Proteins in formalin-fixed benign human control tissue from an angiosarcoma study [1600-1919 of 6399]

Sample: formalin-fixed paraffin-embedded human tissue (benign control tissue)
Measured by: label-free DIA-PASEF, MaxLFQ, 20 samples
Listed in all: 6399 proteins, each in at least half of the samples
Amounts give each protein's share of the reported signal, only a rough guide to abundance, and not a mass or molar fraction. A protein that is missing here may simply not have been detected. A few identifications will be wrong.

SEC13 [P55735]: 93 ppm; ATP1B1 [P05026]: 93 ppm; BPI [P17213]: 93 ppm, detected in 17 of 20; ENDOD1 [O94919]: 93 ppm; RAB3D [O95716]: 93 ppm, detected in 19 of 20; ITGB3 [P05106]: 93 ppm; PMVK [Q15126]: 92 ppm; DENR [O43583]: 92 ppm, detected in 19 of 20; FDXR [P22570]: 92 ppm.
ITIH5 [Q86UX2]: 92 ppm; FAHD1 [Q6P587]: 92 ppm, detected in 19 of 20; RAC2 [P15153]: 92 ppm; HMGCL [P35914]: 92 ppm; FKBP4 [Q02790]: 92 ppm; ABCE1 [P61221]: 92 ppm; ARL1 [P40616]: 92 ppm; ARHGEF1 [Q92888]: 91 ppm; ADIPOQ [Q15848]: 91 ppm.
PCNA [P12004]: 91 ppm, detected in 19 of 20; HIBCH [Q6NVY1]: 91 ppm; GIMAP1 [Q8WWP7]: 91 ppm; IPO9 [Q96P70]: 91 ppm; EEA1 [Q15075]: 91 ppm; DYNC1LI2 [O43237]: 91 ppm; RCC2 [Q9P258]: 91 ppm, detected in 19 of 20; LRPAP1 [P30533]: 91 ppm, detected in 19 of 20; VAMP8 [Q9BV40]: 91 ppm.
PLIN4 [Q96Q06]: 91 ppm, detected in 18 of 20; DDX21 [Q9NR30]: 91 ppm, detected in 19 of 20; DAB2 [P98082]: 91 ppm; GCDH [Q92947]: 91 ppm; SNRNP40 [Q96DI7]: 91 ppm, detected in 19 of 20; SRSF9 [Q13242]: 91 ppm, detected in 19 of 20; NEXN [Q0ZGT2]: 91 ppm; LHPP [Q9H008]: 91 ppm; IDH3A [P50213]: 91 ppm.
GPS1 [Q13098]: 91 ppm; DDX19B [Q9UMR2]: 91 ppm; PCYT1A [P49585]: 90 ppm, detected in 19 of 20; NME3 [Q13232]: 90 ppm; PDLIM4 [P50479]: 90 ppm; TXNDC12 [O95881]: 90 ppm; FKBP11 [Q9NYL4]: 90 ppm, detected in 19 of 20; PIN1 [Q13526]: 90 ppm; TBCA [O75347]: 90 ppm.
RTRAF [Q9Y224]: 90 ppm; PCK2 [Q16822]: 90 ppm; TRA2A [Q13595]: 90 ppm, detected in 19 of 20; CKMT1A [P12532]: 90 ppm, detected in 18 of 20; CDV3 [Q9UKY7]: 90 ppm, detected in 19 of 20; SRC [P12931]: 90 ppm, detected in 19 of 20; TUBAL3 [A6NHL2]: 90 ppm; GCN1 [Q92616]: 90 ppm; CHD4 [Q14839]: 90 ppm.
PUF60 [Q9UHX1]: 89 ppm; NIBAN1 [Q9BZQ8]: 89 ppm; SIPA1 [Q96FS4]: 89 ppm, detected in 19 of 20; PDXDC1 [Q6P996]: 89 ppm; DCLK1 [O15075]: 89 ppm; TFAM [Q00059]: 89 ppm, detected in 19 of 20; ACADS [P16219]: 89 ppm; IDH3B [O43837]: 89 ppm; CBX3 [Q13185]: 89 ppm.
PSMF1 [Q92530]: 89 ppm; PPT1 [P50897]: 89 ppm; UBLCP1 [Q8WVY7]: 89 ppm; TIMP1 [P01033]: 88 ppm, detected in 19 of 20; LARS1 [Q9P2J5]: 88 ppm; TNPO1 [Q92973]: 88 ppm; DNAJC13 [O75165]: 88 ppm; NEK7 [Q8TDX7]: 88 ppm, detected in 19 of 20; IDH3G [P51553]: 88 ppm.
SUN1 [O94901]: 88 ppm; IGHV5-51 [A0A0C4DH38]: 88 ppm, detected in 19 of 20; DPP3 [Q9NY33]: 88 ppm; IDE [P14735]: 88 ppm; RBBP9 [O75884]: 88 ppm, detected in 19 of 20; STK39 [Q9UEW8]: 88 ppm, detected in 19 of 20; NUDCD1 [Q96RS6]: 88 ppm, detected in 19 of 20; ECHDC1 [Q9NTX5]: 88 ppm; PRRC1 [Q96M27]: 88 ppm, detected in 19 of 20.
LIN7C [Q9NUP9]: 87 ppm; P4HA1 [P13674]: 87 ppm; PNN [Q9H307]: 87 ppm; NDUFB3 [O43676]: 87 ppm, detected in 19 of 20; PRXL2A [Q9BRX8]: 87 ppm; RAB1B [Q9H0U4]: 87 ppm; FAM114A1 [Q8IWE2]: 87 ppm; SLC25A20 [O43772]: 87 ppm, detected in 19 of 20; ABLIM1 [O14639]: 87 ppm, detected in 19 of 20.
BAG2 [O95816]: 87 ppm; NOMO1 [Q15155]: 87 ppm; NUDT5 [Q9UKK9]: 87 ppm; HSD17B11 [Q8NBQ5]: 87 ppm; ANP32E [Q9BTT0]: 87 ppm, detected in 19 of 20; SNU13 [P55769]: 87 ppm, detected in 19 of 20; SRP68 [Q9UHB9]: 86 ppm; SCP2 [P22307]: 86 ppm; APPL1 [Q9UKG1]: 86 ppm.
AHCYL1 [O43865]: 86 ppm; KIT [P10721]: 86 ppm, detected in 10 of 20; SF3A1 [Q15459]: 86 ppm; ENO2 [P09104]: 86 ppm; HBG1 [P69891]: 86 ppm, detected in 16 of 20; PTGR3 [Q8N4Q0]: 86 ppm, detected in 15 of 20; MRPS34 [P82930]: 86 ppm; RABL6 [Q3YEC7]: 86 ppm; SNRPB2 [P08579]: 86 ppm, detected in 19 of 20.
PON1 [P27169]: 86 ppm; PRPF31 [Q8WWY3]: 86 ppm, detected in 19 of 20; TOMM20 [Q15388]: 86 ppm, detected in 19 of 20; LNPEP [Q9UIQ6]: 86 ppm; SEC23IP [Q9Y6Y8]: 86 ppm; CPB2 [Q96IY4]: 86 ppm; PTPA [Q15257]: 86 ppm; FOLR2 [P14207]: 86 ppm; ABCF1 [Q8NE71]: 85 ppm.
TAP2 [Q03519]: 85 ppm; TP53I3 [Q53FA7]: 85 ppm; NOP58 [Q9Y2X3]: 85 ppm; GPLD1 [P80108]: 85 ppm; OSTF1 [Q92882]: 85 ppm, detected in 19 of 20; PLPBP [O94903]: 85 ppm; CTSC [P53634]: 85 ppm, detected in 19 of 20; COPS6 [Q7L5N1]: 85 ppm; PTPN6 [P29350]: 85 ppm.
GBP1 [P32455]: 85 ppm; UBE2L3 [P68036]: 85 ppm; LSM8 [O95777]: 85 ppm; VTA1 [Q9NP79]: 85 ppm, detected in 19 of 20; SNAP23 [O00161]: 85 ppm; GSTT1 [P30711]: 85 ppm, detected in 17 of 20; PDGFRB [P09619]: 85 ppm; BZW2 [Q9Y6E2]: 84 ppm; ATP6V0A1 [Q93050]: 84 ppm.
DUSP3 [P51452]: 84 ppm; DTYMK [P23919]: 84 ppm; HPRT1 [P00492]: 84 ppm; QSOX1 [O00391]: 84 ppm; TBCC [Q15814]: 84 ppm, detected in 19 of 20; TCERG1 [O14776]: 83 ppm; BAG6 [P46379]: 83 ppm; FAM98B [Q52LJ0]: 83 ppm; AMDHD2 [Q9Y303]: 83 ppm, detected in 19 of 20.
EIF4A2 [Q14240]: 83 ppm; SUCLA2 [Q9P2R7]: 83 ppm; IGLV1-51 [P01701]: 83 ppm, detected in 19 of 20; TTLL12 [Q14166]: 83 ppm; KTN1 [Q86UP2]: 83 ppm; ME1 [P48163]: 83 ppm; RRAGC [Q9HB90]: 83 ppm; PPP2R2A [P63151]: 83 ppm; CSDE1 [O75534]: 83 ppm.
CTNNBL1 [Q8WYA6]: 83 ppm, detected in 19 of 20; EIF3F [O00303]: 83 ppm; STMN1 [P16949]: 83 ppm, detected in 19 of 20; HM13 [Q8TCT9]: 82 ppm, detected in 19 of 20; EML2 [O95834]: 82 ppm; DCPS [Q96C86]: 82 ppm; ATP6V1C1 [P21283]: 82 ppm, detected in 19 of 20; EIF4G2 [P78344]: 82 ppm; NMI [Q13287]: 82 ppm, detected in 17 of 20.
IQGAP2 [Q13576]: 82 ppm; ABI1 [Q8IZP0]: 82 ppm; EPB41L3 [Q9Y2J2]: 82 ppm; USP7 [Q93009]: 82 ppm; HCK [P08631]: 82 ppm, detected in 18 of 20; TM9SF2 [Q99805]: 82 ppm; COASY [Q13057]: 82 ppm; ARL3 [P36405]: 82 ppm; ITGA2B [P08514]: 82 ppm.
MX2 [P20592]: 82 ppm, detected in 18 of 20; CTDSPL2 [Q05D32]: 82 ppm, detected in 14 of 20; TPR [P12270]: 82 ppm; ATP2A3 [Q93084]: 82 ppm; CD276 [Q5ZPR3]: 82 ppm, detected in 19 of 20; SVIL [O95425]: 82 ppm; MAP2K3 [P46734]: 81 ppm; DDI2 [Q5TDH0]: 81 ppm; PSMB8 [P28062]: 81 ppm.
TOP2B [Q02880]: 81 ppm; ACSL3 [O95573]: 81 ppm; GCLC [P48506]: 81 ppm; CAD [P27708]: 81 ppm; PEA15 [Q15121]: 81 ppm; TFRC [P02786]: 81 ppm; KLKB1 [P03952]: 81 ppm; CRKL [P46109]: 81 ppm; SP100 [P23497]: 81 ppm.
GCLM [P48507]: 81 ppm; PSMB10 [P40306]: 81 ppm; RBBP4 [Q09028]: 81 ppm, detected in 19 of 20; RPA2 [P15927]: 81 ppm, detected in 19 of 20; NIPSNAP1 [Q9BPW8]: 80 ppm, detected in 19 of 20; NCF4 [Q15080]: 80 ppm, detected in 19 of 20; CARS1 [P49589]: 80 ppm; SEC24C [P53992]: 80 ppm; HCFC1 [P51610]: 80 ppm.
PSPC1 [Q8WXF1]: 80 ppm; HUWE1 [Q7Z6Z7]: 80 ppm; AGRN [O00468]: 80 ppm; CPSF6 [Q16630]: 80 ppm, detected in 19 of 20; PELP1 [Q8IZL8]: 80 ppm, detected in 18 of 20; SRPRA [P08240]: 80 ppm, detected in 19 of 20; SWAP70 [Q9UH65]: 80 ppm; CTSS [P25774]: 80 ppm, detected in 18 of 20; ALDH16A1 [Q8IZ83]: 80 ppm.
IGLV7-46 [A0A075B6I9]: 80 ppm, detected in 17 of 20; TLN2 [Q9Y4G6]: 79 ppm; RPS6KA3 [P51812]: 79 ppm; CASP3 [P42574]: 79 ppm; GPC6 [Q9Y625]: 79 ppm, detected in 19 of 20; SYNPO2 [Q9UMS6]: 79 ppm; NDUFC2 [O95298]: 79 ppm; RAD50 [Q92878]: 79 ppm, detected in 19 of 20; METAP2 [P50579]: 79 ppm.
UBTF [P17480]: 79 ppm; SLC30A7 [Q8NEW0]: 79 ppm, detected in 18 of 20; OCIAD1 [Q9NX40]: 79 ppm, detected in 19 of 20; TAF15 [Q92804]: 79 ppm; MAGED2 [Q9UNF1]: 78 ppm, detected in 19 of 20; LONP1 [P36776]: 78 ppm; DIAPH1 [O60610]: 78 ppm; TMEM205 [Q6UW68]: 78 ppm; MYG1 [Q9HB07]: 78 ppm.
RIC8A [Q9NPQ8]: 78 ppm; MTAP [Q13126]: 78 ppm, detected in 19 of 20; DNAJB1 [P25685]: 78 ppm; TBXAS1 [P24557]: 78 ppm; COPS4 [Q9BT78]: 78 ppm; UAP1L1 [Q3KQV9]: 78 ppm, detected in 19 of 20; MT-CO1 [P00395]: 78 ppm, detected in 19 of 20; DAZAP1 [Q96EP5]: 78 ppm; NUDT21 [O43809]: 78 ppm.
SYNE1 [Q8NF91]: 78 ppm; ELMO1 [Q92556]: 78 ppm; LY75 [O60449]: 78 ppm, detected in 18 of 20; CAPRIN1 [Q14444]: 78 ppm, detected in 19 of 20; SUSD2 [Q9UGT4]: 78 ppm; C11orf68 [Q9H3H3]: 78 ppm, detected in 19 of 20; PRG2 [P13727]: 78 ppm, detected in 18 of 20; CSNK2A2 [P19784]: 78 ppm; MRE11 [P49959]: 78 ppm.
ATG7 [O95352]: 78 ppm; PPP1CC [P36873]: 78 ppm; TRAP1 [Q12931]: 77 ppm; ATP6V1D [Q9Y5K8]: 77 ppm; FAM120A [Q9NZB2]: 77 ppm; LPA [P08519]: 77 ppm, detected in 16 of 20; UQCRQ [O14949]: 77 ppm, detected in 19 of 20; DRG2 [P55039]: 77 ppm; NAGA [P17050]: 77 ppm, detected in 19 of 20.
CUX1 [P39880]: 77 ppm, detected in 16 of 20; AIDA [Q96BJ3]: 77 ppm; PPCS [Q9HAB8]: 77 ppm; IGLV3-19 [P01714]: 77 ppm; C6 [P13671]: 77 ppm; CDH5 [P33151]: 77 ppm; SLK [Q9H2G2]: 77 ppm, detected in 19 of 20; OAT [P04181]: 77 ppm; MARK2 [Q7KZI7]: 77 ppm, detected in 19 of 20.
IGHV2-26 [A0A0B4J1V2]: 77 ppm, detected in 17 of 20; SUGT1 [Q9Y2Z0]: 76 ppm; ZC3HAV1 [Q7Z2W4]: 76 ppm; SON [P18583]: 76 ppm, detected in 19 of 20; PACS1 [Q6VY07]: 76 ppm; CUL3 [Q13618]: 76 ppm; CACNA2D1 [P54289]: 76 ppm; DERL1 [Q9BUN8]: 76 ppm, detected in 19 of 20; LETM1 [O95202]: 76 ppm.
SMTN [P53814]: 76 ppm, detected in 19 of 20; VPS36 [Q86VN1]: 76 ppm; CISD1 [Q9NZ45]: 76 ppm; F11R [Q9Y624]: 76 ppm; TOP1 [P11387]: 76 ppm; CD248 [Q9HCU0]: 76 ppm, detected in 19 of 20; TRIM25 [Q14258]: 76 ppm; PREP [P48147]: 76 ppm; C7 [P10643]: 76 ppm.
STXBP3 [O00186]: 76 ppm; TECR [Q9NZ01]: 76 ppm; ATP6AP1 [Q15904]: 76 ppm; GBA1 [P04062]: 76 ppm, detected in 19 of 20; ADD2 [P35612]: 76 ppm; SRSF4 [Q08170]: 76 ppm, detected in 18 of 20; SCRN1 [Q12765]: 76 ppm; SPON1 [Q9HCB6]: 75 ppm; PTPN11 [Q06124]: 75 ppm.
PTPN23 [Q9H3S7]: 75 ppm; RELA [Q04206]: 75 ppm; GAR1 [Q9NY12]: 75 ppm, detected in 18 of 20; ANTXR2 [P58335]: 75 ppm; AP1S2 [P56377]: 75 ppm; PREB [Q9HCU5]: 75 ppm; POGLUT3 [Q7Z4H8]: 75 ppm; SNCG [O76070]: 75 ppm, detected in 19 of 20; HPCAL1 [P37235]: 75 ppm.
SNX18 [Q96RF0]: 75 ppm; UPF1 [Q92900]: 75 ppm; GMFG [O60234]: 75 ppm, detected in 19 of 20; GTF2I [P78347]: 75 ppm; CORO7 [P57737]: 75 ppm; CYB5A [P00167]: 75 ppm; NT5C [Q8TCD5]: 75 ppm; MACROH2A2 [Q9P0M6]: 75 ppm; EMC1 [Q8N766]: 74 ppm.
PPM1F [P49593]: 74 ppm; RAB4B [P61018]: 74 ppm, detected in 19 of 20; PRKG1 [Q13976]: 74 ppm; ACTL6A [O96019]: 74 ppm, detected in 19 of 20; ENOPH1 [Q9UHY7]: 74 ppm, detected in 19 of 20; IGLV3-10 [A0A075B6K4]: 74 ppm; DDX23 [Q9BUQ8]: 74 ppm, detected in 19 of 20; SAP18 [O00422]: 74 ppm, detected in 19 of 20; ECI1 [P42126]: 74 ppm, detected in 19 of 20.
ISOC1 [Q96CN7]: 74 ppm; LMF2 [Q9BU23]: 74 ppm, detected in 19 of 20; DDX42 [Q86XP3]: 74 ppm, detected in 19 of 20; CHMP6 [Q96FZ7]: 74 ppm, detected in 19 of 20; TOM1 [O60784]: 74 ppm.